**TMPO, Lamina-associated polypeptide 2, isoform alpha, Homo sapiens (entries 1 to 289 of 1449)**

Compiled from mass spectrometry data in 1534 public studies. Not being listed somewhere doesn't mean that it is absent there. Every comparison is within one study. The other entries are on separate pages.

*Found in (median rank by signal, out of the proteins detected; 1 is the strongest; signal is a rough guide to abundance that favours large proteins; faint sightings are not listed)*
  Flp-In T-REx 293 cells: rank 45 of 8300 (1 study)
  NCI-H660 cells: rank 66 of 9500 (1 study)
  D283 Med cells: rank 92 of 9600 (1 study)
  CD8+ CAR-T cells: rank 78 of 6400 (1 study)
  prostate tumor orthograft (Homo sapiens with Mus musculus): rank 60 of 3000 (1 study)
  naive B cells: rank 70 of 3300 (2 studies, 14 to 130)
  regulatory T cells: rank 76 of 3100 (1 study)
  BT40 cells: rank 94 of 4600 (1 study)
  COR-L24 cells: rank 130 of 8500 (1 study)
  CD4+ T cells: rank 81 of 2700 (5 studies, 26 to 300)
  conventional CD4+ T cells: rank 88 of 3000 (1 study)
  RD cells: rank 140 of 7700 (2 studies, 130 to 150)
  ventricular zone: rank 88 of 2600 (1 study)
  KYSE-270 cells: rank 160 of 8300 (1 study)
  chronic lymphocytic leukemia cells: rank 110 of 3800 (3 studies, 37 to 1500)
  cortical plate: rank 91 of 2600 (1 study)
  EBC-1 cells: rank 130 of 5000 (2 studies, 100 to 150)
  intermediate monocytes: rank 120 of 4100 (1 study)
  SU.86.86 cells: rank 170 of 7900 (1 study)
  KARPAS-45 cells: rank 110 of 3400 (1 study)
  LX-2 cells: rank 170 of 7300 (2 studies, 120 to 220)
  MOLT-4 cells: rank 160 of 5600 (2 studies, 86 to 220)
  peripheral blood leukocytes: rank 130 of 4100 (1 study)
  brain organoids (Homo sapiens with Oropouche virus): rank 150 of 5200 (1 study)
  frontal lobe: rank 120 of 3000 (1 study)
  NCM460 cells: rank 79 of 1300 (1 study)
  CD4+ CAR-T cells: rank 160 of 5100 (1 study)
  RH36 cells: rank 140 of 4300 (1 study)
  HPB-ALL cells: rank 130 of 3200 (1 study)
  acute myeloid leukemia cells: rank 150 of 4300 (1 study)
  SW480 and SW620 cells: rank 140 of 3700 (1 study)
  MCF7-TR cells: rank 81 of 1300 (1 study)
  CD3+ T cells: rank 130 of 3100 (1 study)
  colon cancer cells: rank 180 of 6100 (1 study)
  diffuse intrinsic pontine glioma cells: rank 120 of 2600 (1 study)
  HCCLM3 cells: rank 180 of 5800 (1 study)
  thymus: rank 130 of 3100 (1 study)
  KMS-34 cells: rank 170 of 4700 (1 study)
  umbilical cord blood: rank 110 of 2200 (1 study)
  P12-ICHIKAWA cells: rank 140 of 3300 (1 study)
  HD-MB03 cells: rank 170 of 4300 (2 studies, 100 to 230)
  A549-hACE2 cells (Homo sapiens with Severe acute respiratory syndrome coronavirus 2): rank 210 of 6700 (1 study)
  HSB-2 cells: rank 150 of 3300 (1 study)
  ML-2 cells: rank 190 of 5800 (1 study)
  A549-hACE2 cells: rank 210 of 6700 (1 study)
  CD34+ hematopoietic stem/progenitor cells: rank 220 of 7000 (1 study)
  PEER cells: rank 150 of 3400 (1 study)
  AC16 cells: rank 210 of 6500 (2 studies, 160 to 260)
  NALM-6 cells: rank 240 of 8100 (1 study)
  MFM223 and MDA-MB-231 cells: rank 220 of 6900 (1 study)
  NCI-H929 cells: rank 250 of 8500 (1 study)
  HK-2 cells (Homo sapiens with Severe acute respiratory syndrome coronavirus 2): rank 180 of 4300 (1 study)
  CD8+ T cells: rank 130 of 2400 (4 studies, 20 to 1600)
  HUVEC-CS cells: rank 210 of 5900 (1 study)
  LOUCY cells: rank 170 of 3600 (1 study)
  HEK293 Flp-In cells: rank 250 of 8400 (1 study)
  KBM-7 cells: rank 240 of 7500 (1 study)
  ALL-SIL cells: rank 160 of 3300 (1 study)
  RD cells (Homo sapiens with Enterovirus A71): rank 140 of 2600 (1 study)
  HEL cells: rank 210 of 5500 (1 study)
  CCRF-CEM cells: rank 170 of 3600 (1 study)
  EA.hy926 cells: rank 260 of 7900 (2 studies, 250 to 260)
  HSC-6 cells: rank 160 of 3200 (1 study)
  BeWo b30 cells: rank 180 of 4000 (1 study)
  OVCAR-8 cells: rank 230 of 6000 (3 studies, 180 to 330)
  SKOV3-IP1 cells: rank 230 of 6300 (1 study)
  KM12C cells: rank 240 of 6800 (1 study)
  RS4;11 cells: rank 220 of 5800 (1 study)
  AC16 cells (Homo sapiens with Severe acute respiratory syndrome coronavirus 2): rank 190 of 4400 (1 study)
  HCT-15 cells: rank 230 of 5900 (2 studies, 150 to 300)
  Ishikawa cells: rank 220 of 5400 (2 studies, 110 to 330)
  Merkel cell carcinoma xenograft tumor (Homo sapiens with Mus musculus): rank 310 of 11000 (1 study)
  osteosarcoma cells: rank 250 of 7100 (1 study)
  medial ganglionic eminence: rank 83 of 760 (1 study)
  RC-K8 cells: rank 270 of 7800 (1 study)
  SIG-M5 cells: rank 230 of 5800 (1 study)
  stem cell-derived islets: rank 210 of 4700 (1 study)
  Burkitt lymphoma tumor: rank 220 of 4900 (1 study)
  H441 cells: rank 270 of 7600 (3 studies, 240 to 460)
  CD8+ T cell clones: rank 170 of 2800 (1 study)
  Calu-3 cells: rank 270 of 7400 (2 studies)
  IMR-32 cells: rank 180 of 3200 (1 study)
  C-28/I2 cells: rank 200 of 3800 (1 study)
  SEM cells: rank 290 of 8100 (1 study)
  NCI-H23 cells: rank 230 of 5400 (2 studies, 90 to 380)
  naive pluripotent stem cells: rank 210 of 4300 (1 study)
  Ewing sarcoma cells: rank 270 of 7300 (1 study)
  OVCAR-3 cells: rank 270 of 7300 (3 studies, 230 to 280)
  AML blasts: rank 240 of 5800 (2 studies, 210 to 280)
  SNU-387 cells: rank 260 of 6300 (2 studies, 120 to 390)
  KM12SM cells: rank 260 of 6700 (1 study)
  PSN1 cells: rank 300 of 8900 (1 study)
  naive T cells: rank 240 of 5400 (1 study)
  lateral ganglionic eminence: rank 90 of 770 (1 study)
  SW1710 cells: rank 160 of 2500 (1 study)
  KM12 cells: rank 240 of 5500 (2 studies, 110 to 380)
  trophectoderm-like cells: rank 310 of 8600 (1 study)
  T cells: rank 210 of 4000 (7 studies, 17 to 330)
  NCI-H1568 cells: rank 280 of 7200 (1 study)
  colorectal adenoma: rank 240 of 5200 (2 studies, 200 to 280)
  lymphoblastoid cells: rank 200 of 3600 (2 studies, 180 to 230)
  PEO1 cells: rank 270 of 6300 (1 study)
  HEL92.1.7 cells: rank 260 of 5800 (1 study)
  VCaP cells: rank 270 of 6300 (2 studies, 110 to 430)
  OV231 cells: rank 300 of 7200 (1 study)
  RPMI-8226 cells: rank 240 of 4900 (3 studies, 200 to 540)
  1411H cells: rank 160 of 2100 (1 study)
  TIG-3 cells: rank 290 of 6700 (1 study)
  prostate cancer cells: rank 240 of 4500 (4 studies, 95 to 310)
  SK-N-BE(2) cells (Homo sapiens with Human alphaherpesvirus 3): rank 260 of 5600 (1 study)
  WaGa cells (Homo sapiens with Merkel cell polyomavirus): rank 230 of 4200 (1 study)
  memory T cells: rank 260 of 5500 (1 study)
  lentoid bodies: rank 330 of 8700 (1 study)
  MD55A3 cells: rank 310 of 7700 (1 study)
  ACHN cells: rank 210 of 3400 (1 study)
  LGG275 astrocytoma cells: rank 270 of 5300 (1 study)
  Patu-T cells: rank 190 of 2800 (1 study)
  UT-7 cells: rank 280 of 5900 (1 study)
  CD4+CCR6+ T cells: rank 260 of 5000 (1 study)
  A549 cells (Homo sapiens with Human adenovirus C serotype 5): rank 280 of 5600 (1 study)
  Huh1 cells: rank 280 of 5900 (2 studies, 270 to 290)
  induced regulatory T cells: rank 220 of 3500 (1 study)
  OPM-2 cells: rank 340 of 8100 (1 study)
  BE(2)-C cells: rank 280 of 5400 (2 studies, 240 to 320)
  gastric cancer cell lines: rank 330 of 7500 (1 study)
  SUIT-2.028 cells: rank 160 of 1700 (1 study)
  HMy2.C1R cells: rank 340 of 7700 (1 study)
  22Rv1 cells: rank 270 of 5100 (9 studies, middle half 120 to 670)
  HT-29 cells: rank 330 of 7100 (6 studies, 170 to 480)
  HFE cells: rank 160 of 1700 (1 study)
  LNCaP-abl cells: rank 170 of 1900 (1 study)
  NT2 cells: rank 300 of 6100 (2 studies, 300 to 310)
  VM-Cub-1 cells: rank 190 of 2400 (1 study)
  PLB-985 cells: rank 300 of 5900 (1 study)
  SU-DIPGXIII cells: rank 200 of 2600 (1 study)
  peripheral blood leukemia cells: rank 300 of 5600 (3 studies, 280 to 300)
  embryoid bodies: rank 340 of 7200 (1 study)
  HLE-B3 cells: rank 270 of 4600 (1 study)
  A375R cells: rank 300 of 5600 (1 study)
  pluripotent stem cells: rank 300 of 5600 (1 study)
  embryonic stem cells: rank 340 of 7100 (6 studies, 240 to 1100)
  peripheral blood AML blasts: rank 300 of 5500 (1 study)
  C1R cells: rank 190 of 2200 (1 study)
  Huh7 cells (Homo sapiens with SARS coronavirus): rank 330 of 6500 (1 study)
  LP-1 cells: rank 370 of 8100 (1 study)
  ERα-CALUX cells: rank 280 of 4700 (1 study)
  BT-474 cells: rank 320 of 5800 (4 studies, 160 to 1200)
  MOLT-16 cells: rank 240 of 3400 (1 study)
  RKO cells: rank 310 of 5600 (8 studies, middle half 270 to 470)
  AML cells: rank 320 of 5800 (4 studies, 140 to 1100)
  breast cell lines: rank 200 of 2300 (1 study)
  pluripotent stem cell-derived neurons: rank 270 of 4100 (1 study)
  K562 cells: rank 330 of 5900 (24 studies, middle half 250 to 420)
  TT cells: rank 380 of 8100 (1 study)
  HEK293 cells: rank 320 of 5500 (52 studies, middle half 250 to 400)
  OV81.2 cells: rank 360 of 7200 (1 study)
  mobilized peripheral blood CD34+ cells: rank 390 of 8300 (1 study)
  Huh-7 Lunet cells: rank 220 of 2700 (1 study)
  DKFZ-BT40 cells: rank 330 of 5600 (1 study)
  urothelial tumor cells: rank 270 of 3700 (1 study)
  induced pluripotent stem cells: rank 360 of 7000 (20 studies, middle half 300 to 540)
  hESC-derived organoids: rank 370 of 7200 (1 study)
  KG-1 cells: rank 340 of 6000 (1 study)
  PNT1A cells: rank 320 of 5300 (1 study)
  HSMM-C3 cells: rank 280 of 4100 (1 study)
  activated CD4+ T cells: rank 260 of 3400 (1 study)
  DKFZ-BT66 cells: rank 340 of 5700 (1 study)
  urothelial tumoroids: rank 270 of 3800 (1 study)
  H460 cells: rank 310 of 4800 (2 studies, 200 to 410)
  dorsal subventricular zone: rank 120 of 770 (1 study)
  OECM-1 cells: rank 370 of 6700 (1 study)
  HL-60 cells: rank 300 of 4600 (6 studies, 180 to 590)
  451Lu cells: rank 280 of 4000 (1 study)
  H1944 cells: rank 240 of 2700 (1 study)
  inner foreskin: rank 110 of 580 (1 study)
  LNCaP AI cells: rank 380 of 6700 (1 study)
  SUP-T1 cells: rank 240 of 2700 (2 studies, 200 to 280)
  HEK293T cells: rank 320 of 4700 (50 studies, middle half 220 to 560)
  CD34+ bone marrow cells: rank 300 of 4100 (1 study)
  leukemic stem/progenitor cells: rank 410 of 7800 (1 study)
  stem cell-derived cerebral organoids: rank 350 of 5600 (1 study)
  Panc 10.05 cells: rank 340 of 5500 (1 study)
  T-ALL cells: rank 320 of 4800 (2 studies, 270 to 380)
  HAP1 cells: rank 390 of 7000 (12 studies, middle half 210 to 580)
  PeTa cells: rank 290 of 3700 (1 study)
  neural progenitor cells: rank 360 of 5700 (5 studies, 98 to 430)
  SK-N-BE(2) cells: rank 390 of 6600 (2 studies, 260 to 520)
  KG-1a cells: rank 370 of 6000 (1 study)
  K029A cells: rank 390 of 6600 (1 study)
  HMC3 cells: rank 430 of 8100 (2 studies, 140 to 730)
  neural stem cells: rank 440 of 8400 (2 studies, 54 to 830)
  Ewing sarcoma xenograft tumors (Homo sapiens with Mus musculus): rank 360 of 5600 (1 study)
  iPSC-derived cortical neurons: rank 360 of 5500 (2 studies, 180 to 540)
  Huh7 xenograft tumor (Homo sapiens with Mus musculus): rank 320 of 4400 (1 study)
  HCT116 cells: rank 350 of 5100 (34 studies, middle half 270 to 480)
  JeKo-1 cells: rank 370 of 5500 (1 study)
  chorionic villus: rank 130 of 680 (1 study)
  bladder cancer cell lines: rank 350 of 4900 (1 study)
  outer foreskin: rank 120 of 600 (1 study)
  ovary: rank 300 of 3600 (2 studies, 100 to 500)
  iPS cells: rank 290 of 3400 (5 studies, 210 to 420)
  intrahepatic cholangiocarcinoma cell lines: rank 260 of 2700 (1 study)
  MDA-MB-231 cells: rank 330 of 4200 (39 studies, middle half 250 to 460)
  MKL-1 cells (Homo sapiens with Merkel cell polyomavirus): rank 320 of 3900 (1 study)
  bone marrow: rank 320 of 3800 (2 studies, 130 to 510)
  MV4-11 cells: rank 410 of 6300 (6 studies, 220 to 810)
  1321N1 cells: rank 540 of 11000 (1 study)
  NB4 cells: rank 370 of 4900 (2 studies, 200 to 530)
  iPSC-derived midbrain progenitor cells: rank 430 of 6700 (1 study)
  SH-SY5Y cells: rank 440 of 7100 (15 studies, middle half 280 to 740)
  A549 cells (Homo sapiens with Influenza A virus): rank 440 of 7100 (4 studies, 350 to 660)
  OCI-AML5 cells: rank 410 of 5900 (1 study)
  neuroblastoma cells: rank 210 of 1600 (3 studies, 110 to 220)
  Huh7 cells: rank 430 of 6500 (14 studies, middle half 320 to 500)
  UM-UC-3 cells: rank 340 of 4100 (2 studies, 210 to 480)
  NUGC cells: rank 260 of 2200 (1 study)
  giant cell tumor of bone cells: rank 460 of 7000 (1 study)
  glioblastoma tumor: rank 300 of 3100 (1 study)
  Huh7 cells (Homo sapiens with MERS coronavirus): rank 450 of 6900 (1 study)
  CHLA-266 cells: rank 290 of 2700 (1 study)
  Calu-3 cells (Homo sapiens with Severe acute respiratory syndrome coronavirus 2): rank 480 of 7400 (4 studies, 290 to 640)
  monocytes: rank 300 of 2900 (4 studies, 31 to 1700)
  LM3 cells: rank 400 of 5300 (1 study)
  SET-2 cells: rank 430 of 5900 (1 study)
  SCC13 cells: rank 370 of 4400 (1 study)
  neural stem cell spheroids: rank 290 of 2600 (1 study)
  brain microvascular endothelial cells: rank 400 of 4900 (5 studies, 320 to 450)
  BPH1 cells: rank 220 of 1600 (1 study)
  Expi293F cells: rank 330 of 3400 (1 study)
  RT-112 cells: rank 290 of 2600 (2 studies, 170 to 420)
  BT12 cells: rank 280 of 2400 (1 study)
  SW620 cells: rank 410 of 5000 (6 studies, 160 to 590)
  MCF7 cells: rank 380 of 4100 (38 studies, middle half 260 to 640)
  tonsil: rank 350 of 3600 (2 studies, 200 to 510)
  OMM2.5 cells: rank 340 of 3400 (1 study)
  hCMEC/D3 cells: rank 440 of 5500 (2 studies, 160 to 720)
  SK-HEP-1 cells: rank 360 of 3600 (1 study)
  HEK293A cells: rank 390 of 4400 (1 study)
  DLD-1 cells: rank 370 of 3800 (9 studies, middle half 340 to 480)
  cervical squamous cell carcinoma cells: rank 470 of 6300 (1 study)
  low-grade serous ovarian carcinoma cell lines: rank 440 of 5500 (1 study)
  MKN cells: rank 280 of 2200 (1 study)
  THP-1 cells: rank 400 of 4400 (20 studies, middle half 250 to 540)
  SD-1 cells: rank 460 of 5700 (1 study)
  HBLAK cells: rank 300 of 2400 (1 study)
  EOL-1 cells: rank 470 of 5900 (1 study)
  liver sinusoidal endothelial cells: rank 500 of 6800 (1 study)
  cardiac organoids: rank 440 of 5200 (2 studies, 210 to 670)
  A549 cells: rank 480 of 6200 (31 studies, middle half 330 to 570)
  epidermis: rank 290 of 2300 (3 studies, 220 to 410)
  blood neutrophils: rank 380 of 3800 (9 studies, middle half 320 to 460)
  double-positive cells: rank 470 of 5800 (1 study)
  Flp-In 293 cells: rank 540 of 7700 (1 study)
  HCC38 cells: rank 190 of 960 (1 study)
  SW480 cells: rank 500 of 6500 (9 studies, middle half 360 to 580)
  MUTZ-3 cells: rank 400 of 4200 (1 study)
  OMM2.3 cells: rank 360 of 3300 (1 study)
  proximal tubular epithelial cells: rank 500 of 6400 (1 study)
  SK-N-BE(2)-C cells: rank 440 of 4700 (1 study)
  BJ-5ta cells: rank 510 of 6400 (1 study)
  CHP-212 cells: rank 280 of 1900 (1 study)
  PL-21 cells: rank 480 of 5700 (1 study)
  SK-OV-3 cells: rank 370 of 3400 (6 studies, 120 to 1200)
  A549-ACE2 cells (Homo sapiens with Severe acute respiratory syndrome coronavirus 2): rank 480 of 5700 (3 studies, 230 to 670)
  SW1463 cells: rank 600 of 8600 (1 study)
  NCI-H1650 cells: rank 380 of 3300 (1 study)
  THP-1 cells (Homo sapiens with Semliki Forest virus): rank 460 of 4900 (1 study)
  CuFi-5 cells: rank 390 of 3700 (1 study)
  SW48 cells: rank 380 of 3400 (1 study)
  AsPC-1 cells: rank 410 of 4000 (3 studies, 220 to 460)
  iPSC-derived cardiac cells: rank 540 of 6800 (1 study)
  Huh7 cells (Homo sapiens with Severe acute respiratory syndrome coronavirus 2): rank 500 of 5900 (2 studies, 200 to 800)
  A375 cells: rank 490 of 5600 (16 studies, middle half 350 to 570)
  Jurkat cells: rank 490 of 5600 (19 studies, middle half 340 to 680)
  iPSC-derived cardiomyocytes: rank 450 of 4600 (8 studies, middle half 320 to 800)
  SNU-C5 cells (Homo sapiens with Escherichia coli): rank 630 of 9100 (1 study)
  GP2d cells: rank 520 of 6200 (1 study)
  cultured cancer cells: rank 610 of 8300 (1 study)
  gastric tumor tissue immune cells: rank 270 of 1600 (1 study)
  peripheral blood mononuclear cells: rank 510 of 5900 (5 studies, 24 to 750)
  white blood cells: rank 310 of 2100 (2 studies, 290 to 320)
  KM12L4a cells: rank 500 of 5600 (1 study)
  T24 cells: rank 440 of 4400 (4 studies, 150 to 550)
  hTERT RPE-1 cells: rank 560 of 7100 (3 studies, 520 to 1300)
  liver metastasis: rank 560 of 7000 (1 study)
  SK-N-SH cells (Homo sapiens with Severe acute respiratory syndrome coronavirus 2): rank 460 of 4600 (1 study)
  92-1 cells: rank 370 of 2900 (1 study)
  ACH-3P cells: rank 340 of 2600 (1 study)
  SK-MEL-239 cells: rank 470 of 4700 (1 study)